JUN, Transcription factor Jun, Homo sapiens (entries 1 to 182 of 365)

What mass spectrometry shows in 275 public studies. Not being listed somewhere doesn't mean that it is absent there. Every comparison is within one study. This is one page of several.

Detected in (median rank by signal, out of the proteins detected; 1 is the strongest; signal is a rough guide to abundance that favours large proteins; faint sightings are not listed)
IMR-90 cells  #890 of 7500 (1 study)
HEK293 Flp-In cells  #1700 of 8400 (1 study)
MelJuso cells  #1300 of 3400 (1 study)
RKO cells  #2100 of 6500 (6 studies, 1000 to 2900)
DKFZ-BT40 cells  #2100 of 5600 (1 study)
1321N1 cells  #2900 of 11000 (1 study)
hTERT RPE-1 cells  #2200 of 6100 (2 studies, 1900 to 2500)
myotubes  #2000 of 4800 (1 study)
HMC3 cells  #2700 of 8100 (2 studies, 1600 to 3900)
ES-2 cells  #2100 of 4800 (1 study)
skin fibroblasts  #2100 of 4500 (3 studies, 1100 to 2300)
A1847 cells  #2100 of 4400 (1 study)
SK-MEL-147 cells  #2900 of 8000 (1 study)
prostate cancer cells  #2200 of 4500 (2 studies, 970 to 3400)
MD55A3 cells  #2900 of 7700 (1 study)
SK-OV-3 cells  #1800 of 2800 (2 studies, 1100 to 2500)
PC-3 cells  #3100 of 7500 (4 studies, 1700 to 3900)
HFFF-TERT fibroblasts (Homo sapiens with human cytomegalovirus)  #2700 of 5800 (1 study)
MDA-MB-231 cells  #2800 of 5800 (10 studies, middle half 2000 to 3800)
BLM cells  #3200 of 7700 (1 study)
dermal fibroblasts  #2800 of 5800 (3 studies, 1900 to 3100)
LM2 cells  #3200 of 7400 (1 study)
meibomian gland carcinoma cells  #2300 of 3800 (1 study)
MRC-5 cells  #2200 of 3500 (1 study)
fibroblasts  #3300 of 7600 (1 study)
Expi293F cells  #2200 of 3400 (1 study)
HGEK-16 gingival keratinocytes (Homo sapiens with Aggregatibacter actinomycetemcomitans)  #2200 of 3300 (1 study)
HGEK-16 gingival keratinocytes (Homo sapiens with Aggregatibacter aphrophilus)  #2200 of 3300 (1 study)
foreskin fibroblasts  #2700 of 4800 (1 study)
glioblastoma primary cells  #2200 of 3200 (1 study)
HT-1080 cells  #2800 of 5000 (5 studies, 2200 to 4700)
LX-2 cells  #3400 of 7300 (2 studies, 3000 to 3700)
HEK293T cells  #3100 of 6300 (18 studies, middle half 2200 to 4100)
umbilical vein endothelial cells  #3200 of 6500 (1 study)
HGEK-16 gingival keratinocytes (Homo sapiens with Aggregatibacter aphrophilus with Aggregatibacter actinomycetemcomitans)  #2300 of 3300 (1 study)
monocyte-derived macrophages  #3000 of 5800 (1 study)
glioma stem cells  #3400 of 7000 (3 studies, 2200 to 4900)
Flp-In 293 cells  #3500 of 7700 (1 study)
OVCAR-8 cells  #3200 of 6300 (2 studies, 2600 to 3800)
LPS141 cells  #3300 of 6600 (1 study)
patient-derived tumoroids  #3300 of 6600 (1 study)
DKFZ-BT66 cells  #3100 of 5700 (1 study)
RPE-1 cells  #2800 of 4600 (1 study)
RPTEC/TERT1 cells  #2600 of 4000 (1 study)
THP-1 macrophages  #3100 of 5500 (2 studies, 2800 to 3400)
HFFF2 cells (Homo sapiens with Human betaherpesvirus 5)  #3500 of 6800 (1 study)
AC16 cells  #3400 of 6500 (2 studies, 2800 to 4000)
LS180 cells  #4400 of 11000 (1 study)
articular chondrocytes  #3700 of 7200 (1 study)
U-87 MG cells  #3800 of 7900 (2 studies, 3200 to 4400)
KYSE-270 cells  #3900 of 8300 (1 study)
SW620 cells  #3900 of 7900 (1 study)
BT40 cells  #3000 of 4600 (1 study)
H441 cells  #3300 of 5400 (2 studies, 1200 to 5400)
iPSC-derived retinal pigment epithelium  #3900 of 7600 (1 study)
HLE-B3 cells  #3100 of 4600 (1 study)
HEK293 cells  #3900 of 7100 (24 studies, middle half 3400 to 4300)
KMS-34 cells  #3200 of 4700 (1 study)
BJ-5ta cells  #3800 of 6400 (1 study)
Huh7 cells  #4500 of 9000 (4 studies, 4200 to 5500)
T-REx-293 cells  #4000 of 7100 (2 studies, 3500 to 4600)
VL-17A cells  #3800 of 6100 (1 study)
aortic endothelial cells  #4500 of 8600 (1 study)
jejunal enterocytes  #3900 of 6200 (1 study)
PANC-1 cells  #4400 of 7800 (3 studies, 3300 to 5900)
brain endothelial cells  #4600 of 8500 (1 study)
SU.86.86 cells  #4400 of 7900 (1 study)
U2OS cells  #4400 of 7600 (5 studies, 2500 to 5800)
MIA PaCa-2 cells  #4100 of 6400 (4 studies, 3100 to 5500)
lung endothelial cells  #4700 of 8500 (1 study)
SUM159PT cells  #4200 of 6800 (2 studies, 4000 to 4400)
iPSC-derived astrocytes (Homo sapiens with JC polyomavirus)  #4500 of 7600 (1 study)
embryoid bodies  #5000 of 8900 (1 study)
A549 cells  #4900 of 8300 (2 studies, 3500 to 6200)
TIG-3 cells  #4400 of 6700 (1 study)
jejunal enteroids  #4400 of 6700 (1 study)
valve interstitial cells  #4700 of 7600 (1 study)
1BR3-hTERT cells  #4700 of 7400 (1 study)
kidney endothelial cells  #5000 of 8500 (1 study)
HFFF2 cells  #4400 of 6700 (1 study)
cardiac endothelial cells  #5000 of 8400 (1 study)
NCI-H660 cells  #5300 of 9500 (1 study)
blood outgrowth endothelial cells  #5000 of 8300 (1 study)
HepG2 cells  #5000 of 8200 (5 studies, 3800 to 6500)
SH-SY5Y cells  #4700 of 7300 (2 studies, 4400 to 5100)
KM12 cells  #4600 of 6700 (1 study)
SK-MEL-2 cells  #4600 of 6600 (1 study)
HFFF-TERT fibroblasts (Homo sapiens with Vaccinia virus)  #4800 of 7200 (1 study)
SW480 cells  #5000 of 7900 (1 study)
retinal pigment epithelium  #4800 of 7100 (1 study)
GAMG cells  #4900 of 7400 (1 study)
cultured breast cell line  #4800 of 6900 (1 study)
leukemic stem/progenitor cells  #5200 of 7800 (1 study)
HCT116 cells  #5400 of 8300 (1 study)
endothelial colony forming cells  #5400 of 8300 (1 study)
HUVEC  #5500 of 8500 (3 studies, 3500 to 6100)
HFFF-TERT fibroblasts (Homo sapiens with Human betaherpesvirus 5)  #5300 of 7800 (1 study)
liver endothelial cells  #5500 of 8400 (1 study)
MCF7 cells  #5900 of 8900 (1 study)
LNCaP cells  #5900 of 8800 (1 study)
trophectoderm-like cells  #5900 of 8600 (1 study)
head and neck squamous cell carcinoma tumor  #6300 of 9200 (1 study)
iPSC-derived macrophages  #6300 of 9100 (1 study)
D283 Med cells  #6600 of 9600 (1 study)

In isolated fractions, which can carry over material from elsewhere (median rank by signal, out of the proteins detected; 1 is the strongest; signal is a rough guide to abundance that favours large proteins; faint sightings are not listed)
MDA-MB-231 cells, nucleus  #1000 of 4600 (1 study)
HEK293F cells, nucleus  #1500 of 5100 (1 study)

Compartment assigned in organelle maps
nucleus  NCI-H1975 cells, NCI-H2009 cells, U2OS cells, HEK293 cells
nucleus, including speckles  HCC827 cells, MCF7 cells, NCI-H322 cells, U251 cells
chromatin  U2OS cells, A549 cells

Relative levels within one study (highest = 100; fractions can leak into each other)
pleura cancer cell lines 100, urinary tract cancer cells 69, stomach cancer cell lines 57, kidney cancer cell lines 53, down to skin cancer cell lines 13
BT-549 cells 100, HCC1954 cells 58, HCC70 cells 58, HCC1937 cells 53, down to LCC2 cells 28
BT-20 cells 100, HCC1143 cells 83, SUM149PT cells 82, MDA-MB-157 cells 75, down to CAL-51 cells 35
BT-549 cells 100, MDA-MB-231 cells 93, HCC1599 cells 60, HCC1937 cells 48, down to MDA-MB-453 cells 31
RKO cells 100, HT-29 cells 18, induced pluripotent stem cells 12
foreskin fibroblasts 100, embryoid bodies 35, embryonic stem cells 29
foreskin fibroblasts 100, embryoid bodies 55, embryonic stem cells 27
HPB-ALL cells 100, COG-LL-355h cells 70, ALL-SIL cells 66, NALM-16 cells 64, down to ALL-PO cells 12
SNU-387 cells 100, PH5CH hepatocytes 90, HLE cells 66, SNU-182 cells 32, down to PLC/PRF/5 cells 3
SK-MEL-147 cells 100, BLM cells 81, LPS141 cells 80, NCI-H1975 cells 18, down to SK-MEL-2 cells 5
PH5CH-LTm cells 100, SNU-387 cells 89, PH5CM-LTb1 cells 82, PH5CH cells 81, down to PLC/PRF/5 cells 3
ES-2 cells 100, SK-OV-3 cells 18, JHOC-5 cells 16, CaOV3 cells 12, down to IGROV1 cells 8

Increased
PeS-9 (4 µM, 4 h) vs DMSO vehicle — human 22Rv1 prostate cancer cells — quantified only in PeS-9 4 h (n=3)
PeS-9 (4 µM, 48 h) vs DMSO vehicle — human 22Rv1 prostate cancer cells — quantified only in PeS-9 48 h (n=3)
BRAF inhibitor-resistant vs sensitive A375 cells — human A375 melanoma cells — 5× (n=3)
gemcitabine (20 nM, 24 h) vs untreated — human A375 melanoma cells — 3.1× (n=3)
vemurafenib (24 h) vs untreated — human A375 melanoma cells — 1.7× (n=3)
NS1 G184R vs NS1 G184 virus (dsRNA-binding mutant, F103/M106 background) — human A549 cells — 3× (n=6)
triciribine (6 h) vs DMSO (6 h) — human ALL-SIL T-cell acute lymphoblastic leukemia cells — 4.1× (n=4)
5 µM CdCl2 (24 h) vs untreated — human BEAS-2B bronchial epithelial cells — quantified only in 5 µM Cd (n=6)
BT-549 triple-negative breast cancer cells vs non-tumorigenic MCF-10A cells — human BT-549 breast cancer cells vs human MCF-10A breast epithelial cells — 5.5× (n=9)
1000 U interferon-beta vs vehicle at time point 6 — primary human CD4 T cells — 1.7× (n=4)
covalent PIN1 inhibitor CL41 vs DMSO — cultured human cells — 1.8× (n=2)
covalent PIN1 inhibitor CL71 vs DMSO — cultured human cells — 1.6× (n=2)
cysteine vs untreated — human cultured cells — 23× (n=3)
embryoid bodies vs iPSCs — embryoid bodies differentiated from human hi12 iPSCs vs human hi12 induced pluripotent stem cells — 2.5× (n=3)
embryoid body differentiation vs undifferentiated stem cells — embryoid bodies differentiated from human HS980 embryonic stem cells vs human HS980 embryonic stem cells — 2× (n=3)
STIL vs FOXJ1-negative epithelium — laser-microdissected epithelial cells from human fallopian tube lesions and high-grade serous carcinoma — 2× (n=8)
Sendai virus infection vs uninfected — subcellular fractions of human fibroblast cells — 1.8× (n=3)
Sendai virus (4 h) vs uninfected — human fibroblast cells — 1.4× (n=2)
Sendai virus (6 h) vs uninfected — human fibroblast cells — 2.1× (n=2)
Sendai virus (8 h) vs uninfected — human fibroblast cells — 2.6× (n=2)
YRDC knockdown vs control knockdown, both in high threonine medium — human GSC456 glioblastoma stem cells — 1.4× (n=4)
TGFB1 (10 ng/mL, 48 h) vs untreated — human HCCLM3 hepatocellular carcinoma cells — 1.9× (n=3)
auxin-induced UPF1 depletion (12 h) vs DMSO — human HCT116 cells with auxin-inducible degron-tagged UPF1 — 2.9× (n=3)
auxin-induced UPF1 depletion (15 h) vs DMSO — human HCT116 cells with auxin-inducible degron-tagged UPF1 — 2.6× (n=5)
auxin-induced UPF1 depletion (18 h) vs DMSO — human HCT116 cells with auxin-inducible degron-tagged UPF1 — 2.2× (n=5)
auxin-induced UPF1 depletion (24 h) vs DMSO — human HCT116 cells with auxin-inducible degron-tagged UPF1 — 4.1× (n=4)
KRAS G12D vs wild-type KRAS expression — human HEK293 Flp-In T-REx cells with tetracycline-induced KRAS-APEX2 fusion — 1.6× (n=3)
KRAS G13D vs wild-type KRAS expression — human HEK293 Flp-In T-REx cells with tetracycline-induced KRAS-APEX2 fusion — 1.9× (n=3)
MRPS27 knockout vs wild type — human HEK293 cells — 2.2× (n=4)
MG132 vs untreated, in wild type — human HEK293 cells — 5.1× (n=3)
MG132 vs untreated, in Tim8b knockout — human HEK293 cells — 3.3× (n=3)
COX6B1 knockout vs wild type — human HEK293 cells — 3.7× (n=3)
ATP5F1B knockout vs wild type — human HEK293 cells — 2.8× (n=3)
hypoxia (1% O2, 1 week) vs normoxia (21% O2) — human HEK293 wild-type cells — 3.8× (n=3)
MG132 (20 µM, 4 h) vs untreated — human HEK293 Flp-In T-REx cells expressing PSMA4-miniTurbo — 3.4× (n=4)
chronic heat stress 39 °C for 1 day vs 37 °C, Hsp90α knockout — human HEK293T cells — 2.1× (n=3)
chronic heat stress 39 °C for 4 days vs 37 °C, Hsp90α knockout — human HEK293T cells — 1.5× (n=3)
chronic heat stress 39 °C for 1 day vs 37 °C, Hsp90β knockout — human HEK293T cells — 1.6× (n=3)
chronic heat stress 39 °C for 4 days vs 37 °C, Hsp90β knockout — human HEK293T cells — 1.6× (n=3)
cPDS vs untreated — human HEK293T cells — 1.6× (n=5)
DMAC1 knockout vs wild type — human HEK293T cells — 4.2× (n=3)
NDUFA8 knockout vs wild type — human HEK293T cells — 2.4× (n=3)
NDUFAF4 knockout vs wild type — human HEK293T cells — 2.4× (n=3)
NDUFB3 knockout vs wild type — human HEK293T cells — 2.6× (n=3)
MG132 vs DMSO in complete medium — human HEK293T cells — 8.1× (n=4)
MLN4924 vs DMSO in complete medium — human HEK293T cells — 2.2× (n=4)
MG132 vs DMSO in cysteine-free medium — human HEK293T cells — 8.2× (n=4)
MLN4924 vs DMSO in cysteine-free medium — human HEK293T cells — 1.6× (n=4)
acetaminophen plus interleukin-6 vs interleukin-6 alone — human HepG2 hepatoma cells — 6.5× (n=3)
diclofenac plus interleukin-6 vs interleukin-6 alone — human HepG2 hepatoma cells — 7.1× (n=3)
acetaminophen vs DMSO vehicle — human HepG2 hepatoma cells — 5.2× (n=3)
diclofenac vs DMSO vehicle — human HepG2 hepatoma cells — 5.9× (n=3)
vaccinia virus 6 h vs 18 h mock — human HFFF-TERT fibroblasts — 1.7× (n=3)
vaccinia virus 12 h vs 18 h mock — human HFFF-TERT fibroblasts — 1.8× (n=3)
vaccinia virus 18 h vs 18 h mock — human HFFF-TERT fibroblasts — 2× (n=3)
vaccinia virus vs mock, both with AraC for 6 h — human HFFF-TERT fibroblasts — 1.4× (n=3)
MG132 (from 2 h after infection) vs no MG132, in vaccinia virus infection at 12 h — human HFFF-TERT fibroblasts — 2× (n=3)
MVA infection (4 h) vs mock-infected — human HFFF-TERT telomerase-immortalised foreskin fibroblasts — 1.9× (n=2)
MVA infection (8 h) vs mock-infected — human HFFF-TERT telomerase-immortalised foreskin fibroblasts — 1.9× (n=2)
MVA infection (12 h) vs mock-infected — human HFFF-TERT telomerase-immortalised foreskin fibroblasts — 1.7× (n=2)
MVA infection (18 h) vs mock-infected — human HFFF-TERT telomerase-immortalised foreskin fibroblasts — 1.7× (n=2)